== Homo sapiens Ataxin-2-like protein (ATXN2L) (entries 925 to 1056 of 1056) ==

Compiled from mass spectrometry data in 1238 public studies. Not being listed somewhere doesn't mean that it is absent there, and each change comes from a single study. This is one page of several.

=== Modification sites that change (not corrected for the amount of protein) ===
- S335 phosphorylation (Q8WWM7): SCF (8 min) vs untreated [human skin-derived mast cells cultured from skin]: 2× lower (n=3)
- S335 phosphorylation (Q8WWM7): SCF (30 min) vs untreated [human skin-derived mast cells cultured from skin]: 1.7× lower (n=3)
- S335 phosphorylation (Q8WWM7): SCF (8 min) vs untreated [human skin-derived mast cells cultured from foreskin tissue]: 2× lower (n=3)
- S335 phosphorylation (Q8WWM7): SCF (30 min) vs untreated [human skin-derived mast cells cultured from foreskin tissue]: 1.7× lower (n=3)
- S339 phosphorylation (Q8WWM7): SARS-CoV-2 infection (24 h) vs mock [human A549-ACE2 cells]: 3.3× higher (n=3)
- S339 phosphorylation (Q8WWM7): 30 min anti-IgM stimulation vs unstimulated, both with DMSO solvent [human BL-2 Burkitt lymphoma cells]: 1.6× lower (n=2)
- S339 phosphorylation (Q8WWM7): 10% serum (10 min) vs untreated [human cardiac myocytes (HCM) in culture]: 1.7× lower (n=4)
- S339 phosphorylation (Q8WWM7): 10% serum (10 min) vs untreated [human DLD-1 cells]: 1.7× lower (n=4)
- S339 phosphorylation (Q8WWM7): 10% serum (10 min) vs untreated [human HaCaT cells]: 2.6× lower (n=4)
- S339 phosphorylation (Q8WWM7): Salmonella infection (30 min) vs uninfected [human HCT116 cells]: 2× lower (n=3)
- S339 phosphorylation (Q8WWM7): monkeypox virus infection (12 h) vs mock [human foreskin fibroblast HFF-1 cells]: 1.5× lower (n=5)
- S339 phosphorylation (Q8WWM7): FGF4 (1 h) vs untreated [human MCF-7 breast cancer cells]: 2.3× lower (n=3)
- S339 phosphorylation (Q8WWM7): 10% serum (10 min) vs untreated [human MIA PaCa-2 cells]: 1.8× lower (n=4)
- S339 phosphorylation (Q8WWM7): USP7 inhibitor (2 h) vs untreated [human retinal pigment epithelial cells]: 1.6× higher (n=3)
- S339 phosphorylation (Q8WWM7): USP7 inhibitor (4 h) vs untreated [human retinal pigment epithelial cells]: 2× higher (n=2)
- S339 phosphorylation (Q8WWM7): okadaic acid vs untreated [human retinal pigment epithelial cells]: 2.7× higher (n=3)
- S339 phosphorylation (Q8WWM7): DYRK1B-SFB overexpression (doxycycline, 36 h) vs DYRK1B control line [human RPE1 epithelial cells]: 1.6× higher (n=2)
- S339 phosphorylation (Q8WWM7): DYRK1A(WT)-SFB overexpression vs parental [human RPE-1 retinal pigment epithelial cells]: 2.3× higher (n=4)
- S339 phosphorylation (Q8WWM7): kinase-dead DYRK1A(K188R)-SFB vs wild-type DYRK1A-SFB overexpression [human RPE-1 retinal pigment epithelial cells]: 2.6× lower (n=4)
- S339 phosphorylation (Q8WWM7): differentiated adipocytes (solvent) vs preadipocytes [differentiated human SGBS adipocytes at day 12 vs human SGBS preadipocytes]: 22× lower (n=4)
- S339 phosphorylation (Q8WWM7): 4 days vs 0 min of differentiation [human pluripotent stem cells differentiating into cerebral organoids]: 1.4× lower (n=4)
- S339 phosphorylation (Q8WWM7): 8 days vs 0 min of differentiation [human pluripotent stem cells differentiating into cerebral organoids]: 1.4× lower (n=4)
- S339 phosphorylation (Q8WWM7): lipid-tethered Siglec-9 glycopolypeptide vs vehicle, both with LPS for 5 min [CMAS knockout THP-1 macrophages stimulated with LPS]: 1.9× lower (n=3)
- S341 phosphorylation (Q8WWM7): DYRK1B-SFB overexpression (doxycycline, 36 h) vs DYRK1B control line [human RPE1 epithelial cells]: 2.2× higher (n=2)
- S390 phosphorylation (Q8WWM7): HBSS starvation (1 h) vs fed DMEM [human A549 cells]: 1.8× lower (n=6)
- S390 phosphorylation (Q8WWM7): MRTX1257 (72 h) vs DMSO [human NCI-H358 lung cancer cells]: 1.4× lower (n=4)
- S390 phosphorylation (Q8WWM7): 8 days vs 0 min of differentiation [human pluripotent stem cells differentiating into cerebral organoids]: 1.4× lower (n=4)
- S391 phosphorylation (Q8WWM7): MRTX1257 (24 h) vs DMSO [human NCI-H358 lung cancer cells]: 1.5× lower (n=4)
- S391 phosphorylation (Q8WWM7): 10% serum (10 min) vs untreated [human HaCaT cells]: 1.7× lower (n=4)
- S391 phosphorylation (Q8WWM7): MRTX1257 (24 h) vs DMSO [human MIA PaCa-2 pancreatic cancer cells]: 2.1× lower (n=4)
- S391 phosphorylation (Q8WWM7): okadaic acid vs untreated [human retinal pigment epithelial cells]: 2.5× higher (n=3)
- S391 phosphorylation (Q8WWM7): 8 days vs 0 min of differentiation [human pluripotent stem cells differentiating into cerebral organoids]: 1.4× lower (n=4)
- S391 phosphorylation (Q8WWM7): LB-100 (4 µM, 12 h) vs untreated [human SW-480 colorectal adenocarcinoma cells]: 4× higher (n=4)
- S391 phosphorylation (Q8WWM7): MRTX1257 (24 h) vs DMSO [human SW837 colorectal cancer cells]: 1.3× lower (n=4)
- S406 phosphorylation (Q8WWM7): Salmonella infection (30 min) vs uninfected [human HCT116 cells]: 3× lower (n=3)
- S406 phosphorylation (Q8WWM7): Salmonella infection for 2 h vs 30 min [human HCT116 cells]: 2.2× higher (n=3)
- S406 phosphorylation (Q8WWM7): 8 days vs 0 min of differentiation [human pluripotent stem cells differentiating into cerebral organoids]: 1.4× lower (n=4)
- S409 phosphorylation (Q8WWM7): 30 min anti-IgM stimulation vs unstimulated, both with DMSO solvent [human BL-2 Burkitt lymphoma cells]: 2× lower (n=2)
- S409 phosphorylation (Q8WWM7): Salmonella infection (30 min) vs uninfected [human HCT116 cells]: 2.9× lower (n=3)
- S409 phosphorylation (Q8WWM7): Salmonella infection for 2 h vs 30 min [human HCT116 cells]: 2.4× higher (n=3)
- S409 phosphorylation (Q8WWM7): 14H SGK inhibitor vs DMSO, both with IGF1 [human HEK293 cells]: 1.8× lower (n=3)
- S409 phosphorylation (Q8WWM7): cardiac progenitor cell EVs (30 min) vs PBS [human HMEC-1 microvascular endothelial cells]: 1.5× lower (n=3)
- S409 phosphorylation (Q8WWM7): 8 days vs 0 min of differentiation [human pluripotent stem cells differentiating into cerebral organoids]: 1.4× lower (n=4)
- S424 phosphorylation (Q8WWM7): hypoxia and glucose deprivation vs normoxia and glucose-replete [human 5637 bladder cancer cells]: 2.6× lower (n=3)
- S424 phosphorylation (Q8WWM7): 30 min anti-IgM stimulation vs unstimulated, both with DMSO solvent [human BL-2 Burkitt lymphoma cells]: 2.2× lower (n=2)
- S424 phosphorylation (Q8WWM7): z-VAD-FMK added to carfilzomib vs carfilzomib alone [human MM.1S multiple myeloma cells]: 2.2× lower (n=3)
- S424 phosphorylation (Q8WWM7): 4 days vs 0 min of differentiation [human pluripotent stem cells differentiating into cerebral organoids]: 1.3× lower (n=4)
- S424 phosphorylation (Q8WWM7): LB-100 (4 µM, 12 h) vs untreated [human SW-480 colorectal adenocarcinoma cells]: 3.1× higher (n=4)
- S449 phosphorylation (Q8WWM7): 30 min anti-IgM stimulation vs unstimulated, both with DMSO solvent [human BL-2 Burkitt lymphoma cells]: 2.4× higher (n=2)
- S449 phosphorylation (Q8WWM7): MRTX1257 (72 h) vs DMSO [human NCI-H358 lung cancer cells]: 1.6× lower (n=4)
- S449 phosphorylation (Q8WWM7): activation for 15 min vs unstimulated [human Jurkat T cells]: 4.5× higher (n=3)
- S449 phosphorylation (Q8WWM7): activation for 6 h vs unstimulated [human Jurkat T cells]: 5.2× higher (n=3)
- S449 phosphorylation (Q8WWM7): activation for 18 h vs unstimulated [human Jurkat T cells]: 3× higher (n=3)
- S449 phosphorylation (Q8WWM7): MRTX1257 (24 h) vs DMSO [human MIA PaCa-2 pancreatic cancer cells]: 1.7× lower (n=4)
- S449 phosphorylation (Q8WWM7): lapatinib (24 h) vs DMSO [human OE19 oesophageal adenocarcinoma cells]: 1.9× lower (n=3)
- S449 phosphorylation (Q8WWM7): DYRK1A(WT)-SFB overexpression vs parental [human RPE-1 retinal pigment epithelial cells]: 1.3× higher (n=4)
- S449 phosphorylation (Q8WWM7): kinase-dead DYRK1A(K188R)-SFB vs wild-type DYRK1A-SFB overexpression [human RPE-1 retinal pigment epithelial cells]: 1.5× lower (n=4)
- S449 phosphorylation (Q8WWM7): differentiated adipocytes (solvent) vs preadipocytes [differentiated human SGBS adipocytes at day 12 vs human SGBS preadipocytes]: 160× lower (n=4)
- S449 phosphorylation (Q8WWM7): SCF (8 min) vs untreated [human skin-derived mast cells cultured from skin]: 1.6× higher (n=3)
- S449 phosphorylation (Q8WWM7): SCF (30 min) vs untreated [human skin-derived mast cells cultured from skin]: 2.3× higher (n=3)
- S449 phosphorylation (Q8WWM7): SCF (8 min) vs untreated [human skin-derived mast cells cultured from foreskin tissue]: 1.6× higher (n=3)
- S449 phosphorylation (Q8WWM7): SCF (30 min) vs untreated [human skin-derived mast cells cultured from foreskin tissue]: 2.3× higher (n=3)
- S449 phosphorylation (Q8WWM7): lipid-tethered Siglec-9 glycopolypeptide vs vehicle, both with LPS for 5 min [CMAS knockout THP-1 macrophages stimulated with LPS]: 1.5× higher (n=3)
- S496 phosphorylation (Q8WWM7): hydrocortisone (2.75 µM, 48 h) vs vehicle [human H1944 lung adenocarcinoma cells grown after hormone deprivation]: 2.7× lower (n=3)
- S500 phosphorylation (Q8WWM7): glucagon vs vehicle [human hepatocellular carcinoma cells, phosphopeptide-enriched]: quantified only in glucagon (n=4)
- S558 phosphorylation (Q8WWM7): USP7 inhibitor (2 h) vs untreated [human retinal pigment epithelial cells]: 1.5× higher (n=3)
- S558 phosphorylation (Q8WWM7): USP7 inhibitor (4 h) vs untreated [human retinal pigment epithelial cells]: 1.8× higher (n=2)
- S558 phosphorylation (Q8WWM7): okadaic acid vs untreated [human retinal pigment epithelial cells]: 1.8× higher (n=3)
- S559 phosphorylation (Q8WWM7): RICTOR shRNA vs scrambled shRNA, both not irradiated [human ACHN kidney cancer cells with RICTOR shRNA vs human ACHN kidney cancer cells with scrambled shRNA]: 4.7× higher (n=4)
- S559 phosphorylation (Q8WWM7): Salmonella infection (30 min) vs uninfected [human HCT116 cells]: 1.7× higher (n=3)
- S559 phosphorylation (Q8WWM7): Salmonella infection (2 h) vs uninfected [human HCT116 cells]: 1.8× higher (n=3)
- S559 phosphorylation (Q8WWM7): monkeypox virus infection (24 h) vs mock [human foreskin fibroblast HFF-1 cells]: 2.3× higher (n=5)
- S559 phosphorylation (Q8WWM7): calcium ionophore-derived EVs (30 min) vs PBS [human HMEC-1 microvascular endothelial cells]: 1.8× lower (n=3)
- S559 phosphorylation (Q8WWM7): cisplatin for 24 h vs untreated, V5 control cells [human OVCAR5 ovarian cancer cells]: 1.6× lower (n=4)
- S559 phosphorylation (Q8WWM7): cisplatin for 24 h vs untreated, V5-CT45 cells [human OVCAR5 ovarian cancer cells]: 2× lower (n=4)
- S559 phosphorylation (Q8WWM7): USP7 inhibitor (4 h) vs untreated [human retinal pigment epithelial cells]: 1.6× higher (n=2)
- S559 phosphorylation (Q8WWM7): okadaic acid vs untreated [human retinal pigment epithelial cells]: 1.7× higher (n=3)
- S559 phosphorylation (Q8WWM7): DYRK1A(WT)-SFB overexpression vs parental [human RPE-1 retinal pigment epithelial cells]: 1.6× higher (n=4)
- S559 phosphorylation (Q8WWM7): kinase-dead DYRK1A(K188R)-SFB vs wild-type DYRK1A-SFB overexpression [human RPE-1 retinal pigment epithelial cells]: 1.7× lower (n=4)
- S559 phosphorylation (Q8WWM7): 2 µM rosiglitazone vs solvent control [differentiated human SGBS adipocytes at day 12]: 21× higher (n=4)
- S559 phosphorylation (Q8WWM7): differentiated adipocytes (solvent) vs preadipocytes [differentiated human SGBS adipocytes at day 12 vs human SGBS preadipocytes]: 16× lower (n=4)
- S559 phosphorylation (Q8WWM7): LB-100 (4 µM, 12 h) vs untreated [human SW-480 colorectal adenocarcinoma cells]: 1.8× higher (n=4)
- S559 phosphorylation (Q8WWM7): lipid-tethered Siglec-9 glycopolypeptide vs vehicle, both with LPS for 5 min [CMAS knockout THP-1 macrophages stimulated with LPS]: 1.3× higher (n=3)
- S56 phosphorylation (Q8WWM7): 10 µM ALGERNON (72 h) vs untreated [human U251 glioblastoma cells]: 2.1× higher (n=4)
- S563 phosphorylation (Q8WWM7): okadaic acid vs untreated [human retinal pigment epithelial cells]: 2.7× higher (n=3)
- S594 phosphorylation (Q8WWM7): CRP-XL (10 µg/ml, 5 min) vs resting [washed blood platelets from healthy adult volunteers]: 1.3× higher (n=5)
- S594 phosphorylation (Q8WWM7): cardiac progenitor cell EVs (30 min) vs PBS [human HMEC-1 microvascular endothelial cells]: 1.6× lower (n=3)
- S594 phosphorylation (Q8WWM7): cisplatin for 24 h vs untreated, V5 control cells [human OVCAR5 ovarian cancer cells]: 2.1× lower (n=4)
- S594 phosphorylation (Q8WWM7): cisplatin for 24 h vs untreated, V5-CT45 cells [human OVCAR5 ovarian cancer cells]: 2.5× lower (n=4)
- S594 phosphorylation (Q8WWM7): SCF (30 min) vs untreated [human skin-derived mast cells cultured from skin]: 2.2× higher (n=3)
- S594 phosphorylation (Q8WWM7): SCF (30 min) vs untreated [human skin-derived mast cells cultured from foreskin tissue]: 2.2× higher (n=3)
- S630 phosphorylation (Q8WWM7): 10% serum (10 min) vs untreated [human cardiac myocytes (HCM) in culture]: 12× higher (n=4)
- S634 phosphorylation (Q8WWM7): FGF4 (1 h) vs untreated [human MCF-7 breast cancer cells]: 2.5× lower (n=3)
- S678 phosphorylation (Q8WWM7): 30 min anti-IgM stimulation vs unstimulated, both with DMSO solvent [human BL-2 Burkitt lymphoma cells]: 1.6× higher (n=2)
- S678 phosphorylation (Q8WWM7): okadaic acid vs untreated [human retinal pigment epithelial cells]: 1.5× higher (n=3)
- S680 phosphorylation (Q8WWM7): 10% serum (10 min) vs untreated [human cardiac myocytes (HCM) in culture]: 2.5× lower (n=4)
- S680 phosphorylation (Q8WWM7): VEGFA (15 min) vs untreated [human coronary artery endothelial cells in culture]: 3.9× lower (n=4)
- S680 phosphorylation (Q8WWM7): 10% serum (10 min) vs untreated [human DLD-1 cells]: 1.8× lower (n=4)
- S680 phosphorylation (Q8WWM7): cisplatin for 24 h vs untreated, V5-CT45 cells [human OVCAR5 ovarian cancer cells]: 2.3× higher (n=4)
- S680 phosphorylation (Q8WWM7): vvDD-IL2 vaccinia virus infection vs mock [human PANC-1 pancreatic carcinoma cells]: 1.9× lower (n=4)
- S680 phosphorylation (Q8WWM7): okadaic acid vs untreated [human retinal pigment epithelial cells]: 4.3× higher (n=3)
- S680 phosphorylation (Q8WWM7): DYRK1A(WT)-SFB overexpression vs parental [human RPE-1 retinal pigment epithelial cells]: 1.8× higher (n=4)
- S680 phosphorylation (Q8WWM7): kinase-dead DYRK1A(K188R)-SFB vs wild-type DYRK1A-SFB overexpression [human RPE-1 retinal pigment epithelial cells]: 2.4× lower (n=4)
- S680 phosphorylation (Q8WWM7): MRTX1257 (72 h) vs DMSO [human SW837 colorectal cancer cells]: 1.5× higher (n=4)
- S680 phosphorylation (Q8WWM7): hypoxia and glucose deprivation vs normoxia and glucose-replete [human T24 bladder cancer cells]: 2.8× lower (n=3)
- S680 phosphorylation (Q8WWM7): 10 µM ALGERNON (72 h) vs untreated [human U251 glioblastoma cells]: 2.6× lower (n=4)
- S684 phosphorylation (Q8WWM7): 30 min anti-IgM stimulation vs unstimulated, both with DMSO solvent [human BL-2 Burkitt lymphoma cells]: 2.3× higher (n=2)
- S684 phosphorylation (Q8WWM7): 10% serum (10 min) vs untreated [human HaCaT cells]: 1.6× lower (n=4)
- S684 phosphorylation (Q8WWM7): MRTX1257 (24 h) vs DMSO [human MIA PaCa-2 pancreatic cancer cells]: 1.7× lower (n=4)
- S684 phosphorylation (Q8WWM7): cisplatin for 24 h vs untreated, V5-CT45 cells [human OVCAR5 ovarian cancer cells]: 4.9× higher (n=4)
- S684 phosphorylation (Q8WWM7): okadaic acid vs untreated [human retinal pigment epithelial cells]: 1.5× higher (n=3)
- S684 phosphorylation (Q8WWM7): DYRK1A(WT)-SFB overexpression vs parental [human RPE-1 retinal pigment epithelial cells]: 1.7× higher (n=4)
- S684 phosphorylation (Q8WWM7): kinase-dead DYRK1A(K188R)-SFB vs wild-type DYRK1A-SFB overexpression [human RPE-1 retinal pigment epithelial cells]: 1.6× lower (n=4)
- S684 phosphorylation (Q8WWM7): differentiated adipocytes (solvent) vs preadipocytes [differentiated human SGBS adipocytes at day 12 vs human SGBS preadipocytes]: quantified only in preadipocytes (n=4)
- S684 phosphorylation (Q8WWM7): 10 µM L41 (72 h) vs untreated [human U251 glioblastoma cells]: 2.2× lower (n=4)
- S684 phosphorylation (Q8WWM7): 10 µM ALGERNON (72 h) vs untreated [human U251 glioblastoma cells]: 1.9× lower (n=4)
- T31 phosphorylation (Q8WWM7): 10% serum (10 min) vs untreated [human ML-1 cells]: 230× lower (n=4)
- T31 and/or S32 phosphorylation (Q8WWM7): differentiated adipocytes (solvent) vs preadipocytes [differentiated human SGBS adipocytes at day 12 vs human SGBS preadipocytes]: 2.1× lower (n=4)
- T421 phosphorylation (Q8WWM7): vvDD-IL2 vaccinia virus infection vs mock [human PANC-1 pancreatic carcinoma cells]: 2.2× lower (n=4)
- T44 phosphorylation (Q8WWM7): 10% serum (10 min) vs untreated [human ML-1 cells]: 190× lower (n=4)
- T632 phosphorylation (Q8WWM7): 10% serum (10 min) vs untreated [human DLD-1 cells]: 28× higher (n=4)
- T681 phosphorylation (Q8WWM7): okadaic acid vs untreated [human retinal pigment epithelial cells]: 1.6× higher (n=3)
- T681 phosphorylation (Q8WWM7): MRTX1257 (24 h) vs DMSO [human SW837 colorectal cancer cells]: 1.4× lower (n=4)
- T683 phosphorylation (Q8WWM7): DYRK1B-SFB overexpression (doxycycline, 36 h) vs DYRK1B control line [human RPE1 epithelial cells]: 1.4× higher (n=2)
- T683 phosphorylation (Q8WWM7): DYRK1A(WT)-SFB overexpression vs parental [human RPE-1 retinal pigment epithelial cells]: 2.3× higher (n=4)
- T683 phosphorylation (Q8WWM7): kinase-dead DYRK1A(K188R)-SFB vs wild-type DYRK1A-SFB overexpression [human RPE-1 retinal pigment epithelial cells]: 2.4× lower (n=4)
- Y277 phosphotyrosine (Q8WWM7): BTK L528W vs wild-type BTK, both DMSO-treated [human TMD8 lymphoma cells expressing BTK]: 1.9× higher (n=2)
- Y277 phosphotyrosine (Q8WWM7): pirtobrutinib vs DMSO in wild-type BTK cells [human TMD8 lymphoma cells expressing BTK]: 1.6× higher (n=2)
- Y277 phosphotyrosine (Q8WWM7): pirtobrutinib vs DMSO in BTK L528W cells [human TMD8 lymphoma cells expressing BTK]: 1.3× higher (n=3)
- Y349 tyrosine phosphorylation (Q8WWM7): CSK inhibitor (15 min) vs DMSO [human DOHH2 B-cell lymphoma cells]: 2.1× lower (n=3)
- Y349 tyrosine phosphorylation (Q8WWM7): CSK inhibitor (120 min) vs DMSO [human DOHH2 B-cell lymphoma cells]: 3.6× lower (n=3)
- Y349 tyrosine phosphorylation (Q8WWM7): 3-IB-PP1 (120 min) vs DMSO [human TMD8 B-cell lymphoma cells expressing analog-sensitive CSK-T266G]: 1.6× lower (n=2)